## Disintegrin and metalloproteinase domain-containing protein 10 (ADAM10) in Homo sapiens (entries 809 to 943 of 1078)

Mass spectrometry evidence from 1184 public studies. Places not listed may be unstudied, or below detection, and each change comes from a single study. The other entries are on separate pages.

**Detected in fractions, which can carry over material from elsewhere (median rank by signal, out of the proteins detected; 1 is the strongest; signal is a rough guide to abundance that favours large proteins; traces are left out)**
  SW480 cells, culture medium | rank 610 of 3700 (2 studies, 560 to 660)
  nasal epithelial cells, mucus | rank 630 of 4000 (1 study)
  L363 cells, cell surface | rank 550 of 3000 (1 study)
  glioblastoma cells, mitochondria-associated membranes | rank 870 of 7500 (1 study)
  spinal cord, synaptoneurosomes | rank 770 of 5500 (1 study)
  HEK293T cells, SEC61b-positive ER membrane vesicles | rank 420 of 1700 (1 study)
  SK-N-BE(2)-C cells, plasma membrane | rank 730 of 4900 (1 study)
  kidney tubulointerstitium, cellular fraction | rank 460 of 2000 (1 study)
  HEK293 cells, mitochondria | rank 870 of 6900 (3 studies, 480 to 1800)
  cerebral cortex, microvessels | rank 810 of 6100 (1 study)
  SK-N-AS cells, plasma membrane | rank 700 of 4400 (1 study)
  SH-SY5Y cells, plasma membrane | rank 720 of 4600 (1 study)
  HF-TERT fibroblasts, cell surface (Homo sapiens with human cytomegalovirus) | rank 440 of 1700 (1 study)
  NLF cells, plasma membrane | rank 710 of 4300 (1 study)
  Kelly cells, plasma membrane | rank 630 of 3400 (1 study)
  MOLM-14 cells, extracellular vesicles | rank 580 of 2800 (1 study)
  SK-BR-3 cells, membranes | rank 550 of 2500 (1 study)
  neuroblastoma xenograft, plasma membrane | rank 740 of 4300 (1 study)
  SHEP21N cells, membranes | rank 650 of 3200 (1 study)
  kidney organoids, cellular fraction | rank 760 of 4100 (1 study)
  primary NK cells, extracellular vesicles | rank 500 of 1700 (1 study)
  angular gyrus, sarkosyl-insoluble fraction | rank 1000 of 7500 (1 study)
  SUIT-2 cells, culture medium | rank 520 of 1900 (1 study)
  K562 cells, lysosomes | rank 740 of 3700 (1 study)
  HEK293 cells, culture medium | rank 630 of 2500 (1 study)
  HUVEC, culture medium | rank 700 of 3100 (1 study)
  bronchial epithelial cells, mucus | rank 800 of 4000 (1 study)
  virions (Zaire ebolavirus with Homo sapiens) | rank 730 of 3300 (1 study)
  NGP cells, plasma membrane | rank 940 of 5500 (1 study)
  glioblastoma cells, culture medium | rank 630 of 2400 (1 study)
  lung adenocarcinoma cell lines, membranes | rank 610 of 2200 (1 study)
  iPSC-derived astrocytes, culture medium | rank 780 of 3100 (1 study)
  NB-EBC1 cells, plasma membrane | rank 1000 of 5000 (1 study)
  K562 cells, mitochondria | rank 800 of 3100 (1 study)
  NCCIT cells, membranes | rank 890 of 3400 (1 study)
  retinal pigment epithelium, mitochondria-enriched fraction | rank 1100 of 4100 (1 study)
  retina, RIPA buffer extract | rank 1200 of 4600 (1 study)
  HEK293T cells, microsomes | rank 1400 of 6400 (1 study)
  foreskin fibroblasts, cytoplasm | rank 1500 of 5900 (1 study)
  engineered vascular tissue, soluble extract | rank 1800 of 8100 (1 study)
  fibroblasts, organelles | rank 1700 of 6700 (1 study)
  fibroblasts, organelles (Homo sapiens with Murine respirovirus) | rank 1700 of 6700 (1 study)
  IMR-90 cells, insoluble fraction | rank 1800 of 7300 (1 study)
  engineered vascular tissue, ECM-enriched extract (guanidine) | rank 2000 of 7800 (1 study)

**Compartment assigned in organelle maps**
  endoplasmic reticulum (UniProt gives cell membrane and Golgi) | MRC-5 cells, fibroblasts, liver, SGBS adipocytes
  plasma membrane | Flp-In 293 cells, HCC827 cells, NCI-H322 cells, HEK293 cells, A549 cells

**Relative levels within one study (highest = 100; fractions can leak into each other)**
  HCC70 cells 100, HCC1954 cells 85, HCC1937 cells 77, BT-549 cells 65, down to LCC2 cells 42
  CAL-51 cells 100, HCC1143 cells 95, BT-20 cells 91, HCC38 cells 66, down to SUM149PT cells 47
  liver sinusoidal endothelial cells 100, hepatic stellate cells 98, Kupffer cells 87, hepatocytes 24
  foreskin fibroblasts 100, embryoid bodies 55, induced pluripotent stem cells 52
  HT-29 cells 100, induced pluripotent stem cells 52, RKO cells 41
  A-498 cells 100, ACHN cells 64, ECRF24 cells 43, Caki-2 cells 26, down to Caki-1 cells 9
  REH cells cell surface 100, SEM cells cell surface 97, RS4;11 cells cell surface 66, TOM-1 cells cell surface 55, down to EBV B lymphoblastoid cells cell surface 23
  RS4;11 cells 100, KG-1a cells 66, U-937 cells 64, ML-2 cells 61, down to EOL-1 cells 29
  SH-4 cells 100, SK-MEL-1 cells 92, RPMI-7951 cells 86, G-361 cells 54, down to A375 cells 31
  Kasumi-10 cells 100, TALL-104 cells 92, COG-LL-402h cells 89, COG-LL-394h cells 84, down to BE-13 cells 27
  fractions of trophectoderm stem cells: nanovesicles 100, extracellular vesicles 91, whole 20
  Jurkat cells 100, CAL-33 cells 46, SK-N-AS cells 38, HEK293T cells 14
  U2OS cells 100, RPE1 cells 92, HCT116 cells 92, HEK293T cells 35
  PLC/PRF/5 cells 100, SNU-387 cells 85, PH5CH hepatocytes 81, Hep3B cells 79, down to HLE cells 40
  A431 cells 100, Jurkat cells 95, LPS141 cells 81, NCI-H1975 cells 76, down to NCI-H2030 cells 28
  Panc 10.05 cells 100, HPAC cells 96, AsPC-1 cells 75, PANC-1 cells 55, down to SW1990 cells 37
  A549 cells 100, K562 cells 92, LNCaP cells 64, GAMG cells 60, down to RKO cells 12
  PLC/PRF/5 cells 100, PH5CM-LTb1 cells 87, SNU-387 cells 85, PH5CH cells 80, down to HLE cells 41
  NCI-H1437 cells culture medium 100, NCI-H1975 cells culture medium 43, NCI-H23 cells culture medium 17
  NIH:OVCAR-3 cells 100, SK-OV-3 cells 76, IGROV1 cells 60, KURAMOCHI cells 42, down to ES-2 cells 27
  fractions of neural stem cells: nucleus 100, whole 58, cytosol 48
  fractions of HEK293T cells: REEP5-positive ER membrane vesicles 100, microsomes 22, whole 9
  fractions of HEK293T cells: SEC61b-positive ER membrane vesicles 100, microsomes 30, whole 19
  fractions of MDA-MB-231 cells: small extracellular vesicles 100, motile vesicles 38, blebbisomes 34, large extracellular vesicles 30

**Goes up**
  long-term zinc treatment vs untreated — human 22Rv1 prostate cancer cells — 1.8x (n=3)
  adipogenic differentiation (14 days) vs undifferentiated — human bone marrow-derived mesenchymal stromal cells expanded in culture — 1.7x (n=5)
  1% O2 vs 20% O2 for 7 days — primary human coronary artery endothelial cells cultured for 7 days — 2.8x (n=5)
  STM METTL3 inhibitor vs DMSO — cultured human cells — 1.4x (n=4)
  conversion into adipocyte-like cells vs non-converted fibroblasts — normal human dermal fibroblasts cultured in vitro — 2.5x (n=6)
  embryoid body differentiation vs undifferentiated stem cells — embryoid bodies differentiated from human HS980 embryonic stem cells vs human HS980 embryonic stem cells — 1.6x (n=3)
  active eosinophilic esophagitis vs controls without active disease — esophageal biopsies from people — 1.7x (n=15)
  neoplastic parenchyma vs histologically healthy acinar parenchyma — microdissected parenchymal regions of pancreas from pancreatic ductal adenocarcinoma patients — 1.6x (n=9)
  differentiated glioma cells vs glioma stem-like cells — conditioned medium of patient-derived human glioblastoma cell lines MGG4, MGG6 and MGG8 — quantified only in differentiated cells (n=3)
  chloroquine vs untreated — human Hap1 cells — 2.2x (n=2)
  chloroquine vs untreated, both DDI2 knockout — human Hap1 cells — 2x (n=2)
  gefitinib-resistant HCC827/GR vs parental HCC827 — human HCC827 lung adenocarcinoma cells — 2x (n=3)
  LYSET knockout vs wild type — lysosomes purified from human HEK293T cells — 2.6x (n=3)
  DMAG-17 (3 days) vs untreated — proliferative early-passage human IMR90 lung fibroblasts — 1.6x (n=3)
  day 4 vs day 0 of neuronal differentiation — H9 human embryonic stem cells differentiating into induced neurons by NGN2 induction — 1.4x (n=2)
  ATG12 knockout vs wild type — day-12 induced neurons derived from human H9 embryonic stem cells — 1.4x (n=3)
  day 5 vs day 0 of doxycycline-induced NGN3 differentiation — human NGN3-inducible iPSC-derived neurons (NGN3m line) differentiated in culture — 2x (n=3)
  day 5 vs day 3 of doxycycline-induced NGN3 differentiation — human NGN3-inducible iPSC-derived neurons (NGN3m line) differentiated in culture — 2.6x (n=3)
  day 4 of differentiation vs day 0 iPSCs — human Ff-I01 iPSCs differentiated into hepatocyte-like cells in 2D culture — 1.9x (n=2)
  day 7 of differentiation vs day 0 iPSCs — human Ff-I01 iPSCs differentiated into hepatocyte-like cells in 2D culture — 2x (n=3)
  day 9 of differentiation vs day 0 iPSCs — human Ff-I01 iPSCs differentiated into hepatocyte-like cells in 2D culture — 2.4x (n=3)
  day 11 of differentiation vs day 0 iPSCs — human Ff-I01 iPSCs differentiated into hepatocyte-like cells in 2D culture — 2.7x (n=3); this study has 3 more such comparisons
  activation for 18 h vs unstimulated — human Jurkat T cells — 1.8x (n=3)
  pitavastatin (24 h) vs DMSO, in BRAF-inhibitor resistant cells — human K029A melanoma cells — 1.6x (n=3)
  pitavastatin (24 h) vs DMSO, in LacZ-expressing cells — chronically BRAF-inhibitor adapted human K029A melanoma cells — 1.4x (n=3)
  ATP6V1E1 knockdown vs non-targeting control — lysosomes isolated by Lyso-IP from human K562 CRISPRi cells (total lysosomal extract) — 2.6x (n=3)
  long-term estrogen-deprived (LTED) vs parental, both serum-starved and unstimulated — human MCF7 breast cancer cells — 1.6x (n=3)
  tamoxifen-resistant (TAMR) vs parental, both serum-starved and unstimulated — human MCF7 breast cancer cells — 1.6x (n=3)
  long-term estrogen-deprived (LTED) cells in their own estrogen-free medium vs parental cells in normal medium — human MCF7 breast cancer cells — 1.5x (n=3)
  tamoxifen-resistant (TAMR) cells with 4-hydroxytamoxifen vs parental cells in normal medium — human MCF7 breast cancer cells — 1.5x (n=3)
  long-term estrogen deprivation vs parental regular medium — human MCF7 breast cancer cells — 1.7x (n=3)
  cisplatin-resistant vs cisplatin-sensitive — human MDA-MB-231 triple-negative breast cancer cells — 1.5x (n=3)
  cisplatin-resistant vs cisplatin-sensitive — human MDA-MB-231 triple-negative breast cancer cells — 1.6x (n=3)
  palbociclib (7 days) vs DMSO, in serum-containing medium — human MDA-MB-231 breast cancer cells — 1.6x (n=2)
  MDA-MB-231 triple-negative breast cancer cells vs non-tumorigenic MCF-10A cells — human MDA-MB-231 breast cancer cells vs human MCF-10A breast epithelial cells — 2.7x (n=9)
  radioresistant vs parental (radiosensitive) — human MDA-MB-231 triple-negative breast cancer cells — 1.7x (n=3)
  PMA vs untreated — human MO3.13 oligodendroglial cell line — 1.7x (n=3)
  wild-type COX4I1 cDNA vs empty vector — mitochondria isolated from COX4I1-knockout human MOLM-13 leukemia cells — 1.3x (n=3)
  CAF-induced MDSC vs immature dendritic cells — monocyte-derived myeloid cells from healthy human blood donors — 2.1x (n=3)
  day 59 duct-like organoids vs day 13 pancreatic progenitors — pancreatic cells differentiated in vitro from human embryonic stem cell line HUES8 — 1.8x (n=3)
  long-term zinc treatment vs untreated — human PC-3 prostate cancer cells — 1.5x (n=3)
  IL-1β priming vs unprimed — conditioned medium of placenta-derived mesenchymal stromal cells from human donors — 1.8x (n=3)
  day 8 vs day 0 of neuronal induction, 3D culture — human ReNcell neural stem cells differentiated into neurons — 1.3x (n=2)
  day 18 vs day 0 of neuronal induction, 3D culture — human ReNcell neural stem cells differentiated into neurons — 1.5x (n=2)
  retinoic acid in 10% FBS for 6 days vs undifferentiated — human SH-SY5Y neuroblastoma cells — 2.2x (n=3)
  retinoic acid in 3% FBS for 6 days vs undifferentiated — human SH-SY5Y neuroblastoma cells — 2.2x (n=3)
  2 days after wounding vs 1 day after wounding — full-thickness skin biopsies from leg wounds of healthy older adults — 1.4x (n=14)
  SW620 vs SW480 cells — human SW620 colorectal adenocarcinoma cells vs human SW480 colorectal adenocarcinoma cells — 1.4x (n=3)
  PMA-differentiated M0 macrophages vs undifferentiated THP-1 monocytes — PMA-differentiated human THP-1 macrophages vs human THP-1 cells — 2.1x (n=3)
  chloroquine vs untreated, both in MAP1LC3B knockout — small extracellular vesicles from human triple-negative breast cancer cells — 1.5x (n=2)
  2% DMSO vs N2B27 medium without DMSO — human naive pluripotent stem cells differentiated in 2D culture toward trophectoderm — 1.7x
  CPSF6 knockdown vs non-silencing control, both at 37 °C — human U-2 OS osteosarcoma cells — 4.4x (n=4)
  CPSF6 knockdown vs non-silencing control, both at 32 °C — human U-2 OS osteosarcoma cells — 5.7x (n=4)
  CPSF6 knockdown vs non-silencing control, both at 39 °C — human U-2 OS osteosarcoma cells — 5.2x (n=4)
  etoposide-resistant WERI-ETOR vs parental WERI-RB1 — human WERI-RB1 retinoblastoma cells — 1.6x (n=5)

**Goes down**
  PeS-9 (4 µM, 48 h) vs DMSO vehicle — human 22Rv1 prostate cancer cells — 1.6x (n=3)
  22Rv1 prostate cancer cells vs benign RWPE-1 cells, both in MEM — human 22Rv1 prostate cancer cells vs human RWPE-1 benign prostate epithelial cells — 2.5x (n=3)
  CR-1-31-B (10 nM, 36 h) vs DMSO — human A375 melanoma cells — 2x (n=4)
  CR-1-31-B (10 nM, 36 h) vs DMSO — BRAF-inhibitor-resistant human A375R melanoma cells selected with PLX4032 — 2.1x (n=4)
  HSL siRNA knockdown vs control GFP siRNA — conditioned medium of human adipocytes differentiated in culture from adipose-derived stem cells — 1.5x (n=8)
  RS-35d (20 µM, 24 h) vs DMSO vehicle — human BxPC-3 pancreatic ductal adenocarcinoma cells — 2x (n=3)
  SARS-CoV-2 infection (24 h) vs mock — human Calu-3 cells — 1.5x (n=3)
  STBD1 siRNA knockdown vs control siRNA — human clear cell renal cell carcinoma (ccRCC) cell line cells — 1.9x (n=3)
  day 70 vs day 0 of differentiation — human cerebral organoids derived from stem cells — 1.4x (n=4)
  day 120 vs day 0 of differentiation — human cerebral organoids derived from stem cells — 1.4x (n=4)